== Rpl35 (Large ribosomal subunit protein uL29), Mus musculus (entries 1 to 256 of 513) ==

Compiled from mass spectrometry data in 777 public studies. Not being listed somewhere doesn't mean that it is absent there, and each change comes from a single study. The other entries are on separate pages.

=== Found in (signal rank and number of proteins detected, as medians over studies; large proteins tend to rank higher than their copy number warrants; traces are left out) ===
- primary neurons [rank 40 of 9200 (1 study)]
- pluripotent stem cells [rank 44 of 7000 (1 study)]
- cancer-associated fibroblasts [rank 53 of 5500 (1 study)]
- Pfa1 cells [rank 59 of 4100 (1 study)]
- cultured microglia [rank 84 of 7000 (1 study)]
- Paneth cells (Mus musculus with Salmonella enterica) [rank 76 of 4600 (1 study)]
- splenic red pulp macrophages [rank 91 of 6400 (1 study)]
- pancreatic cancer organoids [rank 88 of 5100 (1 study)]
- pancreas [rank 110 of 7400 (2 studies, 68 to 150)]
- Paneth cells [rank 91 of 4600 (1 study)]
- hematopoietic progenitor cells [rank 110 of 6600 (1 study)]
- tenocytes [rank 110 of 6200 (1 study)]
- paw skin [rank 120 of 6900 (2 studies, 110 to 130)]
- peritoneal macrophages [rank 120 of 6800 (1 study)]
- leukemia stem cells [rank 120 of 6100 (2 studies, 52 to 190)]
- BV-2 cells [rank 120 of 6000 (5 studies, 39 to 370)]
- MEF cells [rank 120 of 5100 (1 study)]
- C2C12 cells [rank 140 of 6100 (2 studies, 83 to 190)]
- IMG microglial cells [rank 160 of 7700 (2 studies, 98 to 220)]
- Hoxb8 progenitor cells [rank 130 of 4800 (1 study)]
- neuroblastoma tumor [rank 180 of 8200 (2 studies, 130 to 220)]
- BMA3.1A7 cells [rank 150 of 5500 (1 study)]
- small cell lung cancer cells [rank 150 of 5700 (1 study)]
- cardiac outflow tract [rank 170 of 6200 (1 study)]
- Hepa 1-6 cells [rank 180 of 6100 (2 studies, 59 to 290)]
- embryonic fibroblasts [rank 160 of 5000 (25 studies, middle half 110 to 430)]
- colon (Mus musculus with Citrobacter rodentium) [rank 160 of 4700 (1 study)]
- head [rank 180 of 5800 (1 study)]
- CGR8 cells [rank 180 of 6000 (1 study)]
- prostate [rank 130 of 3100 (2 studies, 80 to 190)]
- bone marrow inflammatory monocytes [rank 200 of 6700 (1 study)]
- 3T3-L1 adipocytes [rank 140 of 3000 (1 study)]
- CD8+ T cells [rank 210 of 6500 (15 studies, middle half 120 to 550)]
- Pfa1 embryonic fibroblasts [rank 110 of 1900 (1 study)]
- J774A.1 cells [rank 200 of 5900 (1 study)]
- liver-recruited macrophages [rank 180 of 4600 (1 study)]
- posterior presomitic mesoderm [rank 230 of 7400 (1 study)]
- kidney tubules [rank 210 of 6100 (2 studies, 200 to 210)]
- kidney glomerulus [rank 250 of 8800 (1 study)]
- somites [rank 230 of 7500 (1 study)]
- anterior presomitic mesoderm [rank 250 of 7500 (1 study)]
- immortalized bone marrow-derived macrophages [rank 200 of 4400 (5 studies, 100 to 430)]
- embryonic stem cells [rank 220 of 4900 (26 studies, middle half 94 to 470)]
- pancreatic cancer cells [rank 260 of 7100 (1 study)]
- cecal submucosal edema [rank 150 of 2100 (1 study)]
- γδT17 cells [rank 260 of 6100 (1 study)]
- natural killer cells [rank 220 of 4600 (2 studies, 78 to 370)]
- thymus [rank 300 of 7800 (3 studies, 190 to 520)]
- RAW264.7 cells [rank 250 of 4900 (5 studies, 120 to 420)]
- primary myoblasts [rank 250 of 5000 (2 studies, 160 to 350)]
- E0771 cells [rank 280 of 6000 (1 study)]
- GT1-7 cells [rank 240 of 3700 (1 study)]
- calvarial osteoblasts [rank 270 of 4800 (1 study)]
- hippocampal neurons [rank 330 of 7300 (2 studies, 330 to 340)]
- stomach [rank 350 of 7700 (3 studies, 190 to 480)]
- preMegE bone marrow progenitors [rank 260 of 4200 (1 study)]
- neural stem cells [rank 260 of 4000 (3 studies, 180 to 700)]
- muscle stem cells [rank 310 of 5900 (2 studies, 73 to 550)]
- cytotoxic T cells [rank 330 of 6600 (5 studies, 200 to 1300)]
- intestinal epithelial cells [rank 350 of 7300 (1 study)]
- dorsal root ganglion [rank 370 of 7900 (3 studies, 210 to 1500)]
- lineage-negative bone marrow cells [rank 260 of 4000 (1 study)]
- peritoneal exudate cells [rank 290 of 4700 (1 study)]
- bone marrow-derived macrophages (Mus musculus with Mycobacterium avium) [rank 200 of 2100 (1 study)]
- CT26 cells [rank 200 of 2100 (1 study)]
- RIL-175 cells [rank 190 of 1900 (1 study)]
- pancreatic epithelial cells [rank 320 of 5400 (1 study)]
- marginal zone B cells [rank 310 of 4900 (1 study)]
- splenic marginal zone B cells [rank 310 of 4900 (1 study)]
- AML12 cells [rank 280 of 4100 (3 studies, 85 to 430)]
- spleen [rank 370 of 6600 (11 studies, middle half 190 to 830)]
- blood progenitor cells [rank 420 of 8300 (1 study)]
- preCFU-E bone marrow progenitors [rank 310 of 4400 (1 study)]
- mast cells [rank 380 of 6600 (1 study)]
- large intestine [rank 400 of 7300 (1 study)]
- small intestine epithelium [rank 320 of 4200 (2 studies, 200 to 440)]
- LM3 cells [rank 400 of 5800 (1 study)]
- Neuro-2a cells [rank 390 of 5200 (4 studies, 140 to 540)]
- C2C12 myoblasts [rank 220 of 1700 (1 study)]
- MutuDC cells [rank 390 of 5200 (1 study)]
- bone marrow-derived macrophages [rank 350 of 4300 (10 studies, middle half 240 to 800)]
- alveolar macrophages [rank 340 of 4000 (1 study)]
- CLU177 cells [rank 350 of 4100 (1 study)]
- NIH-3T3 cells [rank 360 of 4300 (9 studies, middle half 340 to 510)]
- kidney medullary cells [rank 360 of 4200 (1 study)]
- hepatoma cells [rank 520 of 8600 (1 study)]
- bone marrow-derived dendritic cells [rank 300 of 2900 (2 studies, 240 to 360)]
- lung adenocarcinoma cells [rank 420 of 5500 (1 study)]
- EpH4 cells [rank 240 of 1800 (1 study)]
- jejunum [rank 410 of 5400 (3 studies, 380 to 420)]
- gonadal white adipocytes [rank 490 of 7600 (1 study)]
- proximal colon [rank 440 of 5900 (1 study)]
- Hoxb8-derived macrophages [rank 410 of 5100 (2 studies, 390 to 430)]
- osteoclasts [rank 340 of 3400 (1 study)]
- cardiac endothelial cells [rank 270 of 2100 (1 study)]
- T cells [rank 410 of 5100 (4 studies, 160 to 640)]
- Y1 cells [rank 340 of 3400 (1 study)]
- bone marrow [rank 310 of 2600 (5 studies, 140 to 1500)]
- lung tumor-derived cells [rank 260 of 1800 (1 study)]
- distal colon [rank 460 of 6000 (1 study)]
- induced regulatory T cells [rank 370 of 3800 (1 study)]
- gastruloids [rank 450 of 5000 (1 study)]
- spinal cord macrophages [rank 580 of 8400 (1 study)]
- thoracic aorta [rank 570 of 7900 (1 study)]
- Purkinje cells [rank 330 of 2600 (1 study)]
- pelvis [rank 510 of 6100 (1 study)]
- intestinal organoids [rank 440 of 4600 (3 studies, 160 to 840)]
- immortalized macrophages [rank 390 of 3400 (2 studies, 70 to 710)]
- glomerulus [rank 520 of 6100 (5 studies, 240 to 1600)]
- fetal liver HSPCs [rank 410 of 3800 (1 study)]
- back skin [rank 410 of 3600 (1 study)]
- bone marrow-derived dendritic cells (Mus musculus with Murine coronavirus) [rank 350 of 2600 (1 study)]
- adipose tissue [rank 570 of 6500 (1 study)]
- embryonic cerebral cortex [rank 550 of 6200 (2 studies, 460 to 640)]
- bone marrow monocytes [rank 450 of 4100 (1 study)]
- mammary tumor cells [rank 370 of 2800 (2 studies, 150 to 590)]
- mIMCD-3 cells [rank 510 of 5100 (2 studies, 410 to 620)]
- pancreatic beta cells [rank 380 of 2700 (2 studies, 320 to 430)]
- T-cell blasts [rank 470 of 4100 (1 study)]
- CD4+ T cells [rank 580 of 6100 (9 studies, middle half 300 to 640)]
- preosteoclasts [rank 560 of 5600 (1 study)]
- oocytes [rank 450 of 3600 (5 studies, 160 to 810)]
- Hoxb8-derived neutrophils [rank 470 of 3900 (1 study)]
- tail tendon [rank 360 of 2300 (1 study)]
- submandibular gland [rank 470 of 3900 (1 study)]
- calvaria [rank 520 of 4600 (1 study)]
- neural progenitor cells [rank 370 of 2400 (3 studies, 99 to 740)]
- macrophages [rank 580 of 5500 (2 studies, 170 to 990)]
- gonadal adipose tissue [rank 640 of 6400 (1 study)]
- muscle-tendon junction [rank 470 of 3400 (1 study)]
- colonic mucus [rank 320 of 1500 (1 study)]
- reprogrammed hepatocytes [rank 510 of 3800 (1 study)]
- naive CD8+ T cells [rank 570 of 4700 (2 studies, 440 to 710)]
- spermatogonia [rank 660 of 5900 (2 studies, 580 to 740)]
- olfactory bulb [rank 620 of 5200 (2 studies, 240 to 1000)]
- ileum (Mus musculus with Schistosoma mansoni) [rank 280 of 1100 (1 study)]
- glomerular endothelial cells [rank 560 of 4000 (1 study)]
- cortical projection neurons [rank 330 of 1400 (1 study)]
- embryo [rank 650 of 5400 (2 studies, 270 to 1000)]
- testis [rank 710 of 6200 (6 studies, 450 to 2500)]
- colon [rank 530 of 3400 (11 studies, middle half 530 to 650)]
- granulosa cells [rank 520 of 3200 (1 study)]
- circle of Willis [rank 580 of 4000 (1 study)]
- cortical neurons [rank 640 of 4800 (8 studies, middle half 390 to 1300)]
- fibroblasts [rank 730 of 6400 (2 studies, 490 to 980)]
- mesangial cells [rank 550 of 3500 (1 study)]
- pre-B cells [rank 510 of 3000 (2 studies, 340 to 690)]
- femur [rank 740 of 6200 (1 study)]
- forearm bone [rank 770 of 6400 (1 study)]
- pancreatic islets [rank 730 of 5700 (6 studies, 220 to 1000)]
- liver [rank 670 of 4800 (87 studies, middle half 380 to 1300)]
- spinal cord stem cell cultures [rank 680 of 4900 (1 study)]
- colon absorptive progenitor cells [rank 400 of 1600 (1 study)]
- ileum [rank 390 of 1600 (3 studies, 260 to 1100)]
- right ventricle [rank 680 of 4800 (4 studies, 430 to 1400)]
- cortical GFP-negative cells [rank 630 of 3900 (2 studies, 520 to 740)]
- brain endothelial cells [rank 660 of 4300 (5 studies, 440 to 1800)]
- LSK hematopoietic stem and progenitor cells [rank 390 of 1500 (1 study)]
- podocytes [rank 600 of 3500 (1 study)]
- kidney abscess (Mus musculus with Staphylococcus aureus) [rank 470 of 2100 (1 study)]
- kidney cortex [rank 430 of 1800 (1 study)]
- blastocyst [rank 580 of 3100 (4 studies, 340 to 720)]
- kidney (Mus musculus with Mouse kidney parvovirus) [rank 480 of 2100 (1 study)]
- skin [rank 540 of 2600 (4 studies, 78 to 1200)]
- left atrium [rank 760 of 5300 (2 studies, 420 to 1100)]
- lens [rank 590 of 3100 (2 studies, 350 to 830)]
- cerebellum [rank 720 of 4500 (10 studies, middle half 440 to 1000)]
- iKras PDAC cells [rank 770 of 5100 (1 study)]
- left ventricle [rank 760 of 4800 (5 studies, 420 to 1000)]
- midbrain [rank 790 of 5100 (1 study)]
- heart left ventricle [rank 720 of 4200 (3 studies, 670 to 2100)]
- Ba/F3 cells [rank 730 of 4300 (2 studies, 580 to 870)]
- colon crypt stem cells [rank 440 of 1600 (1 study)]
- intestine [rank 860 of 6000 (4 studies, 340 to 1800)]
- skeletal muscle [rank 660 of 3500 (14 studies, middle half 360 to 1100)]
- cecum [rank 740 of 4200 (1 study)]
- colon enterocytes [rank 440 of 1500 (1 study)]
- skeletal muscle fibers [rank 370 of 1000 (2 studies, 360 to 380)]
- MPC3 cells [rank 580 of 2500 (1 study)]
- sublingual gland [rank 720 of 3900 (1 study)]
- abscess interface (Mus musculus with Staphylococcus aureus) [rank 540 of 2200 (1 study)]
- lung tumor [rank 820 of 5000 (2 studies, 300 to 1300)]
- ovary [rank 970 of 6900 (2 studies, 590 to 1300)]
- gastric epithelial cells [rank 770 of 4400 (1 study)]
- subcutaneous white adipose tissue [rank 920 of 6100 (3 studies, 740 to 1100)]
- peritoneal mast cells [rank 810 of 4700 (1 study)]
- splenic CD4+ T cells [rank 490 of 1700 (1 study)]
- intestinal juice [rank 230 of 360 (1 study)]
- spermatocytes [rank 1000 of 7000 (1 study)]
- brown adipose tissue [rank 820 of 4700 (8 studies, middle half 560 to 1000)]
- neural retina [rank 950 of 6200 (2 studies, 430 to 1500)]
- retina [rank 810 of 4500 (11 studies, middle half 590 to 1200)]
- retinal progenitor cells [rank 850 of 4700 (1 study)]
- right atrium [rank 910 of 5500 (2 studies, 390 to 1400)]
- C2C12 myotubes [rank 760 of 3800 (3 studies, 380 to 970)]
- cardiomyocytes [rank 920 of 5500 (3 studies, 450 to 1400)]
- forepaw [rank 740 of 3500 (1 study)]
- colon epithelial cells [rank 870 of 4700 (5 studies, 560 to 4200)]
- lymph node T cells [rank 1100 of 7000 (1 study)]
- round spermatids [rank 1000 of 6100 (2 studies, 960 to 1000)]
- bone marrow pro/pre-B cells [rank 850 of 4200 (1 study)]
- cultured hippocampal neurons [rank 890 of 4400 (1 study)]
- small intestine [rank 1000 of 6000 (2 studies, 520 to 1600)]
- morula [rank 800 of 3500 (2 studies, 770 to 840)]
- sciatic nerve [rank 1100 of 6400 (5 studies, 330 to 2900)]
- subcutaneous adipose tissue [rank 1300 of 8700 (1 study)]
- hypothalamus [rank 1100 of 6000 (7 studies, 640 to 1800)]
- spinal cord [rank 830 of 3500 (3 studies, 370 to 980)]
- reticulocytes [rank 640 of 2000 (1 study)]
- kidney [rank 1000 of 5200 (24 studies, middle half 540 to 1600)]
- colon secretory progenitor cells [rank 490 of 1100 (1 study)]
- heart [rank 930 of 4000 (26 studies, middle half 740 to 1500)]
- quadriceps muscle [rank 820 of 3100 (3 studies, 690 to 1300)]
- spinal cord neural stem cells [rank 1100 of 5400 (1 study)]
- B cells [rank 1000 of 4700 (2 studies, 910 to 1100)]
- lung [rank 1100 of 5000 (20 studies, middle half 550 to 1400)]
- primary hepatocytes [rank 1100 of 4900 (2 studies, 330 to 1800)]
- soleus muscle [rank 1000 of 4500 (6 studies, 870 to 1100)]
- motor cortex [rank 690 of 2100 (1 study)]
- hippocampal CA pyramidal cell layer [rank 940 of 3800 (1 study)]
- microglia [rank 1100 of 5600 (10 studies, middle half 350 to 2000)]
- bEnd.3 cells [rank 1100 of 5300 (2 studies, 510 to 1700)]
- intestinal crypts [rank 940 of 3800 (2 studies, 490 to 1400)]
- lymph node fibroblastic reticular cells [rank 810 of 2800 (1 study)]
- late 1-cell embryo [rank 1100 of 5200 (2 studies, 700 to 1600)]
- spleen B cells [rank 1200 of 5900 (2 studies, 1000 to 1400)]
- germinal vesicle oocytes [rank 960 of 3800 (2 studies, 940 to 980)]
- frontal cortex [rank 1200 of 5400 (2 studies, 300 to 2000)]
- hematopoietic stem cells [rank 620 of 1500 (3 studies, 210 to 630)]
- aorta [rank 1000 of 4400 (3 studies, 910 to 1500)]
- cortical cultures (Mus musculus with Human alphaherpesvirus 1) [rank 1000 of 4100 (1 study)]
- epididymal white adipose tissue [rank 1100 of 4800 (5 studies, 520 to 3100)]
- blood basophils [rank 970 of 3700 (1 study)]
- gastrocnemius muscle [rank 930 of 3400 (5 studies, 800 to 1500)]
- pulmonary artery smooth muscle cells [rank 760 of 2200 (1 study)]
- alveolar type 2 cells [rank 990 of 3700 (1 study)]
- cortical cultures [rank 1100 of 4200 (1 study)]
- cochlea [rank 640 of 1500 (1 study)]
- glomeruli [rank 1700 of 9700 (1 study)]
- KP-1 cells [rank 1000 of 3600 (1 study)]
- brainstem [rank 1200 of 5000 (2 studies, 350 to 2000)]
- bone marrow neutrophils [rank 1000 of 3700 (2 studies, 580 to 1500)]
- tendon [rank 940 of 3000 (2 studies, 370 to 1500)]
- hepatocytes [rank 1300 of 5300 (4 studies, 250 to 2600)]
- colon tuft cells [rank 500 of 830 (1 study)]
- Th17 cells [rank 1200 of 4600 (2 studies, 290 to 2100)]
- cornea (Mus musculus with Homo sapiens) [rank 510 of 830 (1 study)]
- cone photoreceptors [rank 600 of 1100 (1 study)]
- Hoxb8-FL cells [rank 920 of 2600 (1 study)]
- visceral adipose tissue [rank 1400 of 6400 (2 studies, 1300 to 1600)]
- brain [rank 1400 of 5700 (36 studies, middle half 850 to 2100)]
- lens fiber cells [rank 880 of 2300 (1 study)]
- MII oocytes [rank 1300 of 5200 (3 studies, 720 to 1300)]
- Th2 cells [rank 1600 of 7200 (2 studies, 400 to 2800)]
- neocortex [rank 1400 of 5100 (1 study)]
- extensor digitorum longus muscle [rank 1100 of 3400 (2 studies)]